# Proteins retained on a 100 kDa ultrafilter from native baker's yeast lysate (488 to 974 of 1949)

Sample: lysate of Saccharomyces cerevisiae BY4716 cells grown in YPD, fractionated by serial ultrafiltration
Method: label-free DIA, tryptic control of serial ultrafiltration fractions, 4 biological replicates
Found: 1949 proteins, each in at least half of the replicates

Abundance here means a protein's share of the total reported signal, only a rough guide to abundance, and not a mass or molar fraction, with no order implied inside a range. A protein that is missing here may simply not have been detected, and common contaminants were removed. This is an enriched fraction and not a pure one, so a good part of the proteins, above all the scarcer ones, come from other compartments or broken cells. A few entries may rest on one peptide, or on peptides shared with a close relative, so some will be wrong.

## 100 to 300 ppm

| Gene name | Usual location |
| --- | --- |
| ABP140 | cytoplasm and cytoskeleton |
| ACS2 | cytoplasm and nucleus |
| ADH6 | cytoplasm and nucleus |
| ALB1 | cytoplasm and nucleus |
| APE2 | periplasm and cytoplasm |
| ARI1 | cytoplasm and nucleus |
| ARO3 |  |
| ASN1 |  |
| BNA5 | cytoplasm and nucleus |
| CAJ1 |  |
| CAP2 | cytoplasm and cytoskeleton |
| CAR2 | cytoplasm |
| CCT3 | cytoplasm |
| CIS3 | secreted and cell wall |
| CPP1 | cell membrane |
| CSL4 | cytoplasm and nucleus |
| DAD3 | nucleus and cytoplasm |
| DBP5 | cytoplasm and nucleus |
| DED1 | cytoplasm |
| DED81 | cytoplasm and cytosol |
| DID2 | endosome membrane and endomembrane system |
| DYS1 |  |
| ERG20 |  |
| ERG6 | microsome and mitochondrion |
| FAS1 |  |
| FRS2 | cytoplasm |
| FUM1 | mitochondrion and cytoplasm |
| GCS1 | cytoplasm and mitochondrion |
| GIM3 |  |
| GLN1 | cytoplasm |
| GLO2 | cytoplasm |
| GOR1 | cytoplasm and nucleus |
| GPP2 | cytoplasm and nucleus |
| GUA1 | cytoplasm and cytosol |
| HRI1 | cytoplasm and nucleus |
| HSP31 | cytoplasm and p-body |
| HUB1 |  |
| HYR1 | cytoplasm and mitochondrion |
| IDP1 | mitochondrion |
| ILS1 | cytoplasm |
| KES1 | cytoplasm and Golgi |
| KRI1 | nucleus and nucleolus |
| LAS17 |  |
| LIP1 | endoplasmic reticulum |
| LOC1 | nucleus and nucleolus |
| MDE1 | cytoplasm |
| MIA40 | mitochondrion |
| MLF3 | cytoplasm |
| MVD1 |  |
| NAB2 | nucleus and cytoplasm |
| NSR1 | nucleus and nucleolus |
| NUM1 | bud tip |
| PAT1 | cytoplasm and nucleus |
| PBP1 | cytoplasm and nucleus |
| PCC1 | nucleus and chromosome |
| PHO5 | secreted |
| PHO88 | endoplasmic reticulum and mitochondrion |
| PIN4 | cytoplasm |
| PIR1 | secreted and cell wall |
| PLB2 | secreted and cell wall |
| PRE10 | cytoplasm and nucleus |
| PSG1 | Golgi and cytoplasmic vesicle |
| PUB1 | cytoplasm and nucleus |
| PYC2 | cytoplasm |
| RCN2 | cytoplasm |
| RDL2 | mitochondrion |
| RFA2 | nucleus |
| RGI1 | cell membrane |
| RIB1 |  |
| RNA1 | cytoplasm |
| RPA14 | nucleus and nucleolus |
| RPA34 | nucleus and nucleolus |
| RPC40 | nucleus and nucleolus |
| RPL9B | cytoplasm |
| RPN10 |  |
| RPN2 |  |
| RPO21 | nucleus |
| RPS0B | cytoplasm |
| RPS18A/RPS18B | cytoplasm |
| RPT2 | cytoplasm and nucleus |
| RRP5 | nucleus and nucleolus |
| RSC2 | nucleus |
| RTC3 | cytoplasm and nucleus |
| SAC6 |  |
| SAG1 | secreted and cell wall |
| SAM4 | cytoplasm and nucleus |
| SBH1 | endoplasmic reticulum |
| SEC4 | cytoplasmic vesicle and secretory vesicle membrane |
| SEC65 | cytoplasm |
| SER1 |  |
| SIM1 | secreted and cell wall |
| SLA1 | nucleus and cell membrane |
| SLK19 | chromosome and centromere |
| SNC1 | endomembrane system |
| SNC2 | endomembrane system |
| SOL3 | cytoplasm and nucleus |
| SPA2 | cell tip |
| SRP21 | cytoplasm and nucleus |
| SUP45 | cytoplasm |
| TCB3 | cell membrane and endoplasmic reticulum |
| TEF4 | cytoplasm |
| TIF11 |  |
| TMA10 | cytoplasm and nucleus |
| TMA46 | cytoplasm |
| TMA7 | cytoplasm and nucleus |
| TOM5 | mitochondrion |
| TRX3 | mitochondrion |
| TUB3 | cytoplasm and cytoskeleton |
| TY1A-JR1/TY1A-LR3/TY1A-ML2/… | cytoplasm |
| TY1B-DR3 | cytoplasm and nucleus |
| TY1B-MR1 | cytoplasm and nucleus |
| UBP12 |  |
| UTH1 | mitochondrion and secreted |
| VMA8 | vacuole |
| VMA9 | vacuole |
| VPS72 | nucleus |
| VTI1 | prevacuolar compartment membrane and Golgi |
| YAP1 | nucleus and cytoplasm |
| YDL012C | cell membrane |
| YDL124W | cytoplasm and nucleus |
| YFR016C |  |
| YHB1 | cytoplasm |
| YHR138C |  |
| YMR295C |  |
| YPI1 | nucleus |
| YPT31 | Golgi |
| YTA7 | chromosome and centromere |

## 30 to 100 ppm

| Gene name | Usual location |
| --- | --- |
| AAT2 | cytoplasm and peroxisome |
| ACC1 | cytoplasm and endoplasmic reticulum |
| ADE1 |  |
| ADE57 | cytoplasm |
| ADP1 | endoplasmic reticulum |
| AIM29 | cytoplasm |
| AIM7 | cytoplasm and nucleus |
| ALF1 | cytoplasm and cytoskeleton |
| AMD1 |  |
| ANP1 | endoplasmic reticulum and Golgi |
| ARC40 | cytoplasm and cytoskeleton |
| ARE1 | endoplasmic reticulum |
| ARG1 | cytoplasm |
| ARG4 |  |
| ARG7 | mitochondrion |
| ARP2 | cytoplasm and cytoskeleton |
| ARP3 | cytoplasm and cytoskeleton |
| ATP11 | mitochondrion |
| ATP16 | mitochondrion |
| ATP5 | mitochondrion |
| ATX1 | cytoplasm |
| BDF1 | nucleus |
| BET1 | Golgi and endoplasmic reticulum |
| BMS1 | cytoplasm and nucleus |
| BNI5 | cytoplasm and bud neck |
| BUD14 |  |
| BUD20 | nucleus and cytoplasm |
| BUD22 | nucleus |
| BUG1 | cytoplasm and Golgi |
| BUR6 | nucleus |
| CAF20 | cytoplasm |
| CAR1 |  |
| CBC2 | nucleus and cytoplasm |
| CBF1 | nucleus and mitochondrion |
| CCT6 | cytoplasm |
| CCT7 | cytoplasm |
| CCT8 | cytoplasm |
| CDC3 | membrane and bud neck |
| CDC42 | cell membrane |
| CHS5 | Golgi |
| CHZ1 | nucleus |
| CIR1 | mitochondrion |
| CKS1 |  |
| CNS1 | cytoplasm |
| COX17 | mitochondrion |
| COY1 | Golgi |
| CRH1 | secreted and cell wall |
| CTR1 | cell membrane |
| CUB1 | cytoplasm and nucleus |
| CWP1 | secreted and cell wall |
| CYC8 | nucleus |
| DAM1 | nucleus and cytoplasm |
| DCS1 | cytoplasm and perinuclear region |
| DDP1 | cytoplasm and nucleus |
| DFM1 | endoplasmic reticulum |
| DGK1 | endoplasmic reticulum and nucleus |
| DOS2 |  |
| DPM1 | endoplasmic reticulum |
| DSK2 | nucleus |
| DST1 | nucleus |
| DUR1,2 |  |
| EAP1 | cytoplasm |
| EBP2 | nucleus and nucleolus |
| EFM5 | cytoplasm |
| EGO2 |  |
| ELP4 | cytoplasm and nucleus |
| END3 | cell membrane and endosome membrane |
| ENT1 | cytoplasm and membrane |
| ENT2 | cytoplasm and membrane |
| ERG13 |  |
| ERV25 | endoplasmic reticulum and Golgi |
| ESC1 | nucleus |
| EXP1 | endoplasmic reticulum and cytoplasmic vesicle |
| FET3 | cell membrane |
| FIP1 | nucleus |
| FPR4 | nucleus |
| FRS1 | cytoplasm |
| FTH1 | vacuole |
| FYV8 |  |
| GCD6 | cytoplasm and cytosol |
| GCV2 | mitochondrion |
| GDA1 | Golgi |
| GET2 | endoplasmic reticulum and Golgi |
| GIM4 | cytoplasm |
| GLN4 |  |
| GLO1 |  |
| GLT1 |  |
| GNA1 |  |
| GON7 | nucleus and chromosome |
| GPX2 | cytoplasm and nucleus |
| GRH1 | cytoplasm and Golgi |
| GRX3 |  |
| GRX5 | mitochondrion |
| GRX7 |  |
| GSH2 |  |
| GTT1 | endoplasmic reticulum |
| HBN1 | cytoplasm and nucleus |
| HEM12 | nucleus and cytoplasm |
| HEM13 | cytoplasm |
| HEM2 |  |
| HHO1 | nucleus and chromosome |
| HIS7 |  |
| HMO1 | nucleus and nucleolus |
| HPT1 | cytoplasm and nucleus |
| HRP1 | cytoplasm and nucleus |
| HRT1 | cytoplasm and nucleus |
| HSP150 | secreted and cell wall |
| HTB2 | nucleus and chromosome |
| HXT1 | membrane |
| HXT3 | membrane |
| IDI1 | cytoplasm |
| IGO1 |  |
| IGO2 | cytoplasm and nucleus |
| IMH1 | cytoplasm and Golgi |
| INP53 | cytoplasm |
| IST1 | cytoplasm and endosome |
| ISU1 | mitochondrion |
| KAP123 | cytoplasm and nucleus |
| KEL1 |  |
| KGD2 | mitochondrion |
| KRE6 | Golgi |
| KRS1 | cytoplasm |
| KTR1 | Golgi |
| LEO1 | nucleus and nucleoplasm |
| LEU1 |  |
| LEU2 | cytoplasm |
| LSM3 | nucleus and nucleolus |
| LSO1 | nucleus and cytoplasm |
| LTP1 | cytoplasm |
| LTV1 | nucleus and cytoplasm |
| LYS12 | mitochondrion |
| LYS20 | cytoplasm |
| LYS9 |  |
| MAM3 | vacuole |
| MAP2 | cytoplasm |
| MCA1 | cytoplasm and nucleus |
| MCK1 |  |
| MDG1 | cell membrane |
| MDH3 | peroxisome |
| MDY2 | cytoplasm and cytosol |
| MEH1 | vacuole |
| MES1 | cytoplasm |
| MET22 | cytoplasm and nucleus |
| MGM101 | mitochondrion |
| MIX17 | mitochondrion |
| MMS2 |  |
| MON2 | Golgi |
| MPP10 | nucleus and nucleolus |
| MRH1 | cell membrane and mitochondrion |
| MRN1 | cytoplasm |
| MSC3 | cell membrane |
| MTD1 | cytoplasm and nucleus |
| MXR2 |  |
| MYO3 | cytoplasm and cytoskeleton |
| MYO5 | cytoplasm and cytoskeleton |
| NAP1 | cytoplasm and nucleus |
| NBA1 | bud neck and cytoplasm |
| NCL1 | nucleus and nucleolus |
| NCP1 | endoplasmic reticulum and mitochondrion |
| NEW1 | cytoplasm and nucleus |
| NFU1 | mitochondrion |
| NHA1 | cell membrane |
| NIT3 |  |
| NOG1 | nucleus and nucleolus |
| NOG2 | nucleus and nucleolus |
| NOP10 | nucleus and nucleolus |
| NOP12 | nucleus and nucleolus |
| NOP16 | nucleus and nucleolus |
| NOP56 | nucleus and nucleolus |
| NOP58 | nucleus and nucleolus |
| NOP6 | nucleus and nucleolus |
| NPA3 | cytoplasm |
| NPC2 | vacuole |
| NPL6 | nucleus |
| NPT1 | cytoplasm and nucleus |
| NTH1 | cytoplasm |
| NUG1 | nucleus |
| NUP1 | nucleus and nuclear pore complex |
| NUP100 | nucleus and nuclear pore complex |
| NUP159 | nucleus and nuclear pore complex |
| NUP57 | nucleus and nuclear pore complex |
| NUP60 | nucleus and nuclear pore complex |
| OSH6 | cytoplasm and cell membrane |
| PAA1 | cytoplasm |
| PAC10 |  |
| PAI3 |  |
| PAN5 |  |
| PAR32 | cytoplasm |
| PBP4 | cytoplasm and nucleus |
| PCL8 | cytoplasm and nucleus |
| PDR16 | lipid droplet and microsome membrane |
| PDX3 | mitochondrion |
| PET10 | lipid droplet and membrane |
| PEX19 | cytoplasm and peroxisome |
| PEX30 | peroxisome |
| PMT2 | endoplasmic reticulum |
| PNC1 | cytoplasm and nucleus |
| POB3 | nucleus and chromosome |
| POP2 | cytoplasm and nucleus |
| PRE6 | cytoplasm and nucleus |
| PRS1 | cytoplasm |
| PRS5 | cytoplasm |
| PST1 | cell membrane and secreted |
| PTC2 | nucleus and cytoplasm |
| PUP1 | cytoplasm and nucleus |
| PYP1 | cytoplasm and nucleus |
| QCR2 | mitochondrion |
| RAD5 | cytoplasm and nucleus |
| RAD6 | cytoplasm and nucleus |
| RAP1 | nucleus and chromosome |
| RAX2 | cell membrane and bud neck |
| RDI1 | cytoplasm |
| REB1 | nucleus |
| RET2 | cytoplasm and Golgi |
| RKI1 |  |
| RLP24 | cytoplasm and nucleus |
| RLP7 | nucleus and nucleolus |
| ROT1 | endoplasmic reticulum |
| RPA190 | nucleus and nucleolus |
| RPA43 | nucleus and nucleolus |
| RPB3 | nucleus |
| RPC37 | nucleus |
| RPC53 | nucleus |
| RPE1 | cytoplasm |
| RPL31B | cytoplasm |
| RPN11 |  |
| RPN12 |  |
| RPN13 | cytoplasm and nucleus |
| RPN7 | nucleus |
| RPN8 |  |
| RPT6 | cytoplasm and nucleus |
| RRB1 | nucleus |
| RRP14 | nucleus and nucleolus |
| RRP4 | cytoplasm and nucleus |
| RSA3 | nucleus and nucleolus |
| RSA4 | nucleus and nucleolus |
| RTT102 | nucleus |
| RUB1 |  |
| RVB1 | nucleus |
| RVS161 | cytoplasm and cytoskeleton |
| RVS167 | cytoplasm and cytoskeleton |
| SAR1 | cytoplasmic vesicle and copii-coated vesicle membrane |
| SAS10 | nucleus and nucleolus |
| SBH2 | endoplasmic reticulum |
| SCW11 | secreted and cell wall |
| SDH7 | mitochondrion |
| SEC16 | endoplasmic reticulum |
| SER33 |  |
| SGM1 | Golgi |
| SGN1 | cytoplasm |
| SHB17 | cytoplasm and nucleus |
| SHE3 | endoplasmic reticulum |
| SHM1 | mitochondrion |
| SHS1 | membrane and bud neck |
| SLU7 | nucleus |
| SMC2 | nucleus and cytoplasm |
| SMD1 | nucleus and cytoplasm |
| SMD3 | cytoplasm and cytosol |
| SME1 | cytoplasm and nucleus |
| SMI1 | nucleus |
| SMX2 | nucleus and cytoplasm |
| SNQ2 | membrane |
| SOD2 | mitochondrion |
| SOL2 | cytoplasm |
| SPC1 | endoplasmic reticulum |
| SPC110 | nucleus and cytoplasm |
| SPE3 |  |
| SPN1 | nucleus |
| SRP14 | cytoplasm and nucleus |
| SRV2 | cytoplasm and cytoskeleton |
| SSA4 | cytoplasm |
| SSE2 |  |
| SSF1/SSF2 | nucleus and nucleolus |
| SSO1 | membrane |
| STE20 | cytoplasm and nucleus |
| STP3 | nucleus |
| STU2 | cytoplasm and cytoskeleton |
| SUB1 | nucleus |
| SUN4 | secreted and cell wall |
| SUP35 | cytoplasm |
| SUR7 | cell membrane |
| SWA2 | cytoplasm and endoplasmic reticulum |
| SYH1 | cytoplasm |
| SYP1 | bud neck |
| TAF14 | nucleus |
| TFG1 | nucleus |
| THR1 |  |
| TIF34 | cytoplasm |
| TIF4632 | cytoplasm |
| TIF6 | cytoplasm and nucleus |
| TIM10 | mitochondrion |
| TIM13 | mitochondrion |
| TIM8 | mitochondrion |
| TOA2 | cytoplasm and nucleus |
| TOM22 | mitochondrion |
| TOM7 | mitochondrion |
| TPS1 | cytoplasm |
| TRP1 |  |
| TRP2 |  |
| TRP3 |  |
| TUB1 | cytoplasm and cytoskeleton |
| TUM1 | mitochondrion and cytoplasm |
| TWF1 | cytoplasm and cytoskeleton |
| TY1A-ML1 | cytoplasm |
| TY1B-BL | cytoplasm and nucleus |
| UBC1 |  |
| UBC13 |  |
| UBP3 |  |
| UBP6 |  |
| UFD1 |  |
| UGA3 | nucleus |
| UGP1 |  |
| URA3 |  |
| URA6 | cytoplasm and nucleus |
| UTP14 | nucleus and nucleolus |
| UTP18 | nucleus and nucleolus |
| UTR1 |  |
| VHS2 | cytoplasm |
| VIP1 | cytoplasm and cytoskeleton |
| VMA13 | vacuole |
| VMA5 | vacuole |
| VPH1 | vacuole |
| VPS21 | endosome membrane and mitochondrion |
| VPS38 | Golgi and endosome membrane |
| VTC3 | vacuole and cytoplasm |
| VTC4 | vacuole and cytoplasm |
| WSC2 | cell membrane |
| XKS1 | cytoplasm |
| XRN1 | cytoplasm and perinuclear region |
| YAP1802 | bud and bud neck |
| YBL028C |  |
| YBR197C |  |
| YCK1 | cell membrane and mitochondrion |
| YDL086W |  |
| YDR239C | cytoplasm |
| YDR341C | cytoplasm and cytosol |
| YDR476C | endoplasmic reticulum |
| YER010C |  |
| YER134C | cytoplasm and nucleus |
| YET1 | endoplasmic reticulum |
| YET3 | endoplasmic reticulum |
| YFH1 | mitochondrion |
| YFR006W | membrane |
| YGL039W |  |
| YGR017W |  |
| YKL033W-A |  |
| YLR271W | cytoplasm and nucleus |
| YML131W | membrane |
| YMR226C | cytoplasm and nucleus |
| YNL108C |  |
| YNL134C |  |
| YNR034W-A | cytoplasm |
| YPL225W | cytoplasm |
| YPR148C | cytoplasm |
| YPR172W | cytoplasm and nucleus |
| YPT52 | cell membrane and endoplasmic reticulum |
| YRA2 | nucleus |
| YTA12 | mitochondrion |
| ZPR1 | cytoplasm and nucleus |
| ZTA1 |  |